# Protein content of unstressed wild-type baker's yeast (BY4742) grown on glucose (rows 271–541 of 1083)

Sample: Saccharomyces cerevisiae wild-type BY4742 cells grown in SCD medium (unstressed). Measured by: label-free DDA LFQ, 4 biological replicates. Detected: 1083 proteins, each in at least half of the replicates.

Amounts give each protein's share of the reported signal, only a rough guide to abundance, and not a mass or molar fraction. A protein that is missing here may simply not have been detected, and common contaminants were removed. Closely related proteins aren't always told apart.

Asparagine synthetase [glutamine-hydrolyzing] 2 (ASN2): 0.039%; Deoxyhypusine hydroxylase (LIA1): 0.039%; Protein GVP36 (GVP36): 0.039%; Histidine--tRNA ligase, mitochondrial (HTS1): 0.038%; Pyruvate carboxylase 2 (PYC2): 0.038%; Nascent polypeptide-associated complex subunit beta-1 (EGD1): 0.038%; Nucleolar protein 56 (NOP56): 0.038%; Nicotinamidase (PNC1): 0.038%; V-type proton ATPase subunit C (VMA5): 0.038%; Nuclear and cytoplasmic polyadenylated RNA-binding protein PUB1 (PUB1): 0.037%; Nucleoside diphosphate kinase (YNK1): 0.037%.
rRNA 2'-O-methyltransferase fibrillarin (NOP1): 0.037%; Single-stranded nucleic acid-binding protein (SBP1): 0.037%; Glyceraldehyde-3-phosphate dehydrogenase 1 (TDH1): 0.037%; Eukaryotic translation initiation factor 6 (TIF6): 0.037%; Homocysteine/cysteine synthase (MET17): 0.037%; Eukaryotic peptide chain release factor subunit 1 (SUP45): 0.036%; Small glutamine-rich tetratricopeptide repeat-containing protein 2 (SGT2): 0.036%; 1,3-beta-glucanosyltransferase GAS1 (GAS1): 0.036%; Nuclear transport factor 2 (NTF2): 0.036%; Eukaryotic translation initiation factor 3 subunit G (TIF35): 0.036%; ISWI chromatin-remodeling complex ATPase ISW2 (ISW2): 0.036%, found in 3 of 4.
Chorismate synthase ARO2 (ARO2): 0.036%; Mannose-6-phosphate isomerase (PMI40): 0.036%; SEC14 cytosolic factor (SEC14): 0.035%; Low specificity L-threonine aldolase (GLY1): 0.035%; Putative proline--tRNA ligase YHR020W (YHR020W): 0.035%; Hexokinase-1 (HXK1): 0.035%; NADP-specific glutamate dehydrogenase 1 (GDH1): 0.035%; Protoplast secreted protein 2 (PST2): 0.035%; Pyrroline-5-carboxylate reductase (PRO3): 0.035%; Dihydroxy-acid dehydratase, mitochondrial (ILV3): 0.034%; Tyrosine--tRNA ligase, cytoplasmic (TYS1): 0.034%.
Glutamine--fructose-6-phosphate aminotransferase [isomerizing] (GFA1): 0.034%; Protein SIS1 (SIS1): 0.034%; Serine/arginine (SR)-type shuttling mRNA binding protein NPL3 (NPL3): 0.034%; Metal resistance protein YCF1 (YCF1): 0.034%, found in 3 of 4; Eisosome protein 1 (EIS1): 0.034%, found in 2 of 4; Eukaryotic translation initiation factor 3 subunit I (TIF34): 0.033%; Protein disulfide-isomerase (PDI1): 0.033%; Proteasome subunit alpha type-4 (PRE6): 0.033%; Fimbrin (SAC6): 0.033%; Eukaryotic translation initiation factor 5 (TIF5): 0.033%; Homoserine kinase (THR1): 0.033%.
D-2-hydroxyglutarate--pyruvate transhydrogenase DLD3 (DLD3): 0.033%; Alpha,alpha-trehalose-phosphate synthase [UDP-forming] 56 kDa subunit (TPS1): 0.032%; Adenine phosphoribosyltransferase 1 (APT1): 0.032%; Ran GTPase-activating protein 1 (RNA1): 0.032%; Ran-specific GTPase-activating protein 1 (YRB1): 0.032%; DNA-directed RNA polymerase III subunit RPC1 (RPO31): 0.032%; Polyamine N-acetyltransferase 1 (PAA1): 0.032%; Protein HRI1 (HRI1): 0.032%; ADP,ATP carrier protein 1 (AAC1): 0.032%; Protein transport protein SEC61 (SEC61): 0.031%; Single-stranded DNA-binding protein RIM1, mitochondrial (RIM1): 0.031%.
Dolichyl-phosphate-mannose--protein mannosyltransferase 2 (PMT2): 0.031%; Large ribosomal subunit protein eL37A (RPL37A): 0.031%; Ubiquitin domain-containing protein DSK2 (DSK2): 0.031%; Protein SCP160 (SCP160): 0.031%; Phenylalanine--tRNA ligase alpha subunit (FRS2): 0.031%; Coatomer subunit beta' (SEC27): 0.031%; ATP phosphoribosyltransferase (HIS1): 0.03%; Eukaryotic translation initiation factor 5B (FUN12): 0.03%; Protein APA1 (APA1): 0.03%; Kelch repeat-containing protein 3 (KEL3): 0.03%; Acetolactate synthase catalytic subunit, mitochondrial (ILV2): 0.03%.
cAMP-dependent protein kinase type 2 (TPK2/TPK3): 0.029%; Glutamine--tRNA ligase (GLN4): 0.029%; Peptidyl-prolyl cis-trans isomerase C, mitochondrial (CPR3): 0.029%; ATP-dependent RNA helicase DBP2 (DBP2): 0.029%; Gamma-glutamyl phosphate reductase (PRO2): 0.029%; Eukaryotic translation initiation factor 3 subunit C (NIP1): 0.029%; Transcription elongation factor SPT6 (SPT6): 0.029%; Dolichol-phosphate mannosyltransferase (DPM1): 0.029%; Isocitrate dehydrogenase [NADP], mitochondrial (IDP1): 0.029%; Cys-Gly metallodipeptidase DUG1 (DUG1): 0.028%; Vacuolar protein sorting-associated protein 1 (VPS1): 0.028%.
Dihydroxyacetone kinase 1 (DAK1): 0.028%; 26S proteasome regulatory subunit 4 homolog (RPT2): 0.028%; Pyruvate dehydrogenase E1 component subunit alpha, mitochondrial (PDA1): 0.028%; Isocitrate dehydrogenase [NAD] subunit 2, mitochondrial (IDH2): 0.028%; Ras-related protein SEC4 (SEC4): 0.028%; Mitochondrial import inner membrane translocase subunit TIM44 (TIM44): 0.027%; Protein transport protein SEC31 (SEC31): 0.027%; T-complex protein 1 subunit beta (CCT2): 0.027%; T-complex protein 1 subunit gamma (CCT3): 0.027%; Mitochondrial phosphate carrier protein (MIR1): 0.027%; Clustered mitochondria protein 1 (CLU1): 0.027%.
Ribonucleoside-diphosphate reductase large chain 1 (RNR1): 0.026%; Ubiquitin-like protein SMT3 (SMT3): 0.026%; Nuclear localization sequence-binding protein (NSR1): 0.026%; Phosphoglucomutase 2 (PGM2): 0.026%; Eukaryotic translation initiation factor 3 subunit B (PRT1): 0.026%; Periodic tryptophan protein 2 (PWP2): 0.026%, found in 3 of 4; ATP-dependent RNA helicase DHH1 (DHH1): 0.026%; T-complex protein 1 subunit theta (CCT8): 0.026%; Heterogeneous nuclear rnp K-like protein 2 (HEK2): 0.026%; GTP-binding protein RHO1 (RHO1): 0.026%; Small ribosomal subunit protein uS14B (RPS29B): 0.026%.
Low-affinity glucose transporter HXT3 (HXT3): 0.025%; 2-isopropylmalate synthase (LEU4): 0.025%; 1,3-beta-glucan synthase component FKS1 (FKS1/GSC2): 0.025%; Nucleosome assembly protein (NAP1): 0.025%; Protein transport protein SEC23 (SEC23): 0.025%; Bifunctional purine biosynthetic protein ADE5,7 (ADE57): 0.025%; Profilin (PFY1): 0.025%; FK506-binding protein 4 (FPR4): 0.025%; Proteasome subunit alpha type-1 (SCL1): 0.025%; 3-isopropylmalate dehydratase (LEU1): 0.025%; [NU+] prion formation protein 1 (NEW1): 0.025%.
Deoxyhypusine synthase (DYS1): 0.025%; Coatomer subunit beta (SEC26): 0.025%; DNA replication licensing factor MCM2 (MCM2): 0.024%, found in 3 of 4; Coatomer subunit gamma (SEC21): 0.024%; MYG1 protein YER156C (YER156C): 0.024%; tRNA (guanine-N(7)-)-methyltransferase (TRM8): 0.024%; Ribose-phosphate pyrophosphokinase 3 (PRS3): 0.024%; Actin-related protein 3 (ARP3): 0.024%; ATPase GET3 (GET3): 0.024%; Peptidyl-prolyl cis-trans isomerase (FPR3): 0.024%; Threonine dehydratase, mitochondrial (ILV1): 0.024%.
Endosomal protein P24B (EMP24): 0.024%; T-complex protein 1 subunit eta (CCT7): 0.024%; GTP-binding protein YPT32/YPT11 (YPT32): 0.024%; Sphingolipid long chain base-responsive protein LSP1 (LSP1): 0.024%; Uncharacterized protein YMR315W (YMR315W): 0.024%; Acetolactate synthase small subunit, mitochondrial (ILV6): 0.024%; Hsp90 co-chaperone AHA1 (AHA1): 0.024%; T-complex protein 1 subunit alpha (TCP1): 0.024%; V-type proton ATPase subunit H (VMA13): 0.024%; MAP-homologous protein 1 (MHP1): 0.024%; Eukaryotic translation initiation factor eIF-1 (SUI1): 0.024%, found in 3 of 4.
Glucose-6-phosphate 1-dehydrogenase (ZWF1): 0.023%; Eukaryotic translation initiation factor 2 subunit beta (SUI3): 0.023%; Glucose-signaling factor 2 (GSF2): 0.023%; Orotate phosphoribosyltransferase 1 (URA5): 0.023%; V-type proton ATPase subunit D (VMA8): 0.023%; C-8 sterol isomerase ERG2 (ERG2): 0.023%; Proteasome subunit alpha type-6 (PRE5): 0.023%; T-complex protein 1 subunit delta (CCT4): 0.023%; DNA-directed RNA polymerases I and III subunit RPAC1 (RPC40): 0.023%; Translation initiation factor RLI1 (RLI1): 0.023%; Proliferating cell nuclear antigen (POL30): 0.022%.
26S proteasome regulatory subunit RPN1 (RPN1): 0.022%; Diphosphomevalonate decarboxylase (MVD1): 0.022%; Eukaryotic peptide chain release factor GTP-binding subunit (SUP35): 0.022%; Sedoheptulose 1,7-bisphosphatase (SHB17): 0.022%; Synaptobrevin homolog YKT6 (YKT6): 0.022%; Sec sixty-one protein homolog (SSH1): 0.022%, found in 3 of 4; Long-chain-fatty-acid--CoA ligase 1 (FAA1): 0.022%; Saccharopepsin (PEP4): 0.022%; 13 kDa ribonucleoprotein-associated protein (SNU13): 0.022%; Serine/threonine-protein kinase YPK2/YKR2 (YPK2): 0.022%, found in 3 of 4; NADP-dependent alcohol dehydrogenase 6 (ADH6): 0.022%.
RuvB-like protein 1 (RVB1): 0.021%; NADPH-dependent aldose reductase GRE3 (GRE3): 0.021%; Glutathione reductase (GLR1): 0.021%; Sterol 24-C-methyltransferase ERG6 (ERG6): 0.021%; 26S proteasome regulatory subunit 7 homolog (RPT1): 0.021%; Ypt/Rab-type GTPase YPT7 (YPT7): 0.021%; Potassium-activated aldehyde dehydrogenase, mitochondrial (ALD4): 0.021%; Dolichyl-phosphate-mannose--protein mannosyltransferase 1 (PMT1): 0.021%; Actin-interacting protein 1 (AIP1): 0.021%; Cysteine--tRNA ligase (YNL247W): 0.021%; Glucokinase-1 (GLK1): 0.021%.
Phosphoribosylformylglycinamidine synthase (ADE6): 0.021%; Tubulin alpha-1 chain (TUB1): 0.021%; La protein homolog (LHP1): 0.021%; 6-phosphogluconolactonase 3 (SOL3): 0.021%; Argininosuccinate synthase (ARG1): 0.021%; Elongation factor Tu, mitochondrial (TUF1): 0.02%; Protein PBDC1 homolog (YPL225W): 0.02%; Coatomer subunit alpha (COP1): 0.02%; DNA-directed RNA polymerases I, II, and III subunit RPABC4 (RPC10): 0.02%, found in 3 of 4; T-complex protein 1 subunit epsilon (CCT5): 0.02%; Adenylosuccinate lyase (ADE13): 0.02%.
Hsp90 co-chaperone HCH1 (HCH1): 0.02%; Dihydrolipoyl dehydrogenase, mitochondrial (LPD1): 0.02%; L-asparaginase 1 (ASP1): 0.02%; Eukaryotic translation initiation factor 1A (TIF11): 0.02%; H/ACA ribonucleoprotein complex subunit CBF5 (CBF5): 0.02%; 26S proteasome regulatory subunit RPN2 (RPN2): 0.02%; Glycerol-1-phosphate phosphohydrolase 2 (GPP2): 0.02%; RuvB-like protein 2 (RVB2): 0.02%; NADPH-dependent methylglyoxal reductase GRE2 (GRE2): 0.019%; ADP-ribosylation factor 2 (ARF2): 0.019%; RNA-binding protein SRO9 (SRO9): 0.019%.
Citrate/oxoglutarate carrier protein (YHM2): 0.019%; Fumarate reductase 1 (FRD1): 0.019%; Asparagine synthetase [glutamine-hydrolyzing] 1 (ASN1): 0.019%; 26S proteasome regulatory subunit RPN5 (RPN5): 0.019%; Aminopeptidase 2, mitochondrial (APE2): 0.019%; 10 kDa heat shock protein, mitochondrial (HSP10): 0.019%; Nuclear segregation protein BFR1 (BFR1): 0.019%; DNA-directed RNA polymerase I subunit RPA190 (RPA190): 0.019%; Co-chaperone protein SBA1 (SBA1): 0.019%; DNA-directed RNA polymerase II subunit RPB2 (RPB2): 0.019%; Fumarate hydratase, mitochondrial (FUM1): 0.019%.
Large ribosomal subunit protein uL30B (RPL7B): 0.019%, found in 2 of 4; H/ACA ribonucleoprotein complex subunit GAR1 (GAR1): 0.019%; Uncharacterized protein YLR179C (YLR179C): 0.018%; Mitochondrial import receptor subunit TOM70 (TOM70): 0.018%; Vacuolar transporter chaperone complex subunit 1 (VTC1): 0.018%; Flavohemoprotein (YHB1): 0.018%; Proteasome subunit beta type-4 (PRE1): 0.018%; 26S proteasome regulatory subunit 8 homolog (RPT6): 0.018%; Carbamoyl phosphate synthase arginine-specific large chain (CPA2): 0.018%; Deoxyuridine 5'-triphosphate nucleotidohydrolase (DUT1): 0.018%; Proteasome subunit beta type-1 (PRE3): 0.018%.
Glucose-6-phosphate 1-epimerase (YMR099C): 0.018%; Large ribosomal subunit protein eL37B (RPL37B): 0.018%, found in 3 of 4; Aldehyde reductase YPR1 (YPR1): 0.018%; Citrate synthase, mitochondrial (CIT1): 0.018%; Ubiquitin carboxyl-terminal hydrolase RPN11 (RPN11): 0.018%; Ribose-phosphate pyrophosphokinase 1 (PRS1): 0.018%; Proteasome subunit beta type-5 (PRE2): 0.018%; Mitochondrial import receptor subunit TOM22 (TOM22): 0.018%; Homoisocitrate dehydrogenase, mitochondrial (LYS12): 0.018%; Pentafunctional AROM polypeptide (ARO1): 0.017%; Isocitrate dehydrogenase [NAD] subunit 1, mitochondrial (IDH1): 0.017%.
CTP synthase 1 (URA7): 0.017%; Importin subunit alpha (SRP1): 0.017%; Oxysterol-binding protein homolog 4 (KES1): 0.017%; Succinate--CoA ligase [ADP-forming] subunit alpha, mitochondrial (LSC1): 0.017%; 26S proteasome regulatory subunit RPN3 (RPN3): 0.017%; Endoplasmic reticulum transmembrane helix translocase (SPF1): 0.017%; 26S proteasome regulatory subunit RPN6 (RPN6): 0.017%; Coatomer subunit delta (RET2): 0.017%; Eukaryotic translation initiation factor 2 subunit alpha (SUI2): 0.017%; Isopentenyl-diphosphate delta-isomerase (IDI1): 0.017%; Proteasome subunit alpha type-2 (PRE8): 0.017%.
26S proteasome subunit RPT4 (RPT4): 0.017%; Probable metalloprotease ARX1 (ARX1): 0.016%; Rab GDP-dissociation inhibitor (GDI1): 0.016%; 26S proteasome regulatory subunit 6A (RPT5): 0.016%; Tryptophan--tRNA ligase, cytoplasmic (WRS1): 0.016%; Actin-related protein 2/3 complex subunit 4 (ARC19): 0.016%, found in 3 of 4; Serine/threonine-protein phosphatase PP1-2 (GLC7): 0.016%; Tricalbin-1 (TCB1): 0.016%; Monothiol glutaredoxin-3 (GRX3): 0.016%; Phosphoserine aminotransferase (SER1): 0.016%; Mitochondrial import receptor subunit TOM40 (TOM40): 0.016%.
Pleiotropic ABC efflux transporter of multiple drugs (PDR5): 0.016%; Uncharacterized protein MRP8 (MRP8): 0.016%; S-(hydroxymethyl)glutathione dehydrogenase (SFA1): 0.016%; Adenylyl cyclase-associated protein (SRV2): 0.016%; Methionine aminopeptidase 1 (MAP1): 0.016%; Protein SSO2 (SSO2): 0.016%, found in 3 of 4; T-complex protein 1 subunit zeta (CCT6): 0.015%; Proteasome subunit alpha type-5 (PUP2): 0.015%; Fatty acid elongase 3 (ELO3): 0.015%, found in 3 of 4; Protein arginine N-methyltransferase SFM1 (SFM1): 0.015%; Phosphoglucomutase 1 (PGM1): 0.015%.
Prohibitin-1 (PHB1): 0.015%; Actin-related protein 2 (ARP2): 0.015%; Ubiquitin-conjugating enzyme E2 4 (UBC4/UBC5): 0.015%, found in 2 of 4; Small ribosomal subunit protein eS21B (RPS21B): 0.015%; Proteasome subunit beta type-6 (PRE7): 0.015%; Anthranilate synthase component 1 (TRP2): 0.015%; Lanosterol 14-alpha demethylase CYP51 (ERG11): 0.015%; Proteasome subunit alpha type-3 (PRE9): 0.015%; Delta-aminolevulinic acid dehydratase (HEM2): 0.015%; Bifunctional purine biosynthesis protein ADE16 (ADE16): 0.015%; C-1-tetrahydrofolate synthase, mitochondrial (MIS1): 0.015%.
eIF-2-alpha kinase activator GCN1 (GCN1): 0.015%; 26S proteasome regulatory subunit 6B homolog (RPT3): 0.015%; Malate dehydrogenase, mitochondrial (MDH1): 0.015%; Vesicle-associated membrane protein-associated protein SCS2 (SCS2): 0.015%; Ribosome biogenesis protein RLP7 (RLP7): 0.015%; rRNA biogenesis protein RRP5 (RRP5): 0.015%; Protein transport protein SEC24 (SEC24): 0.015%.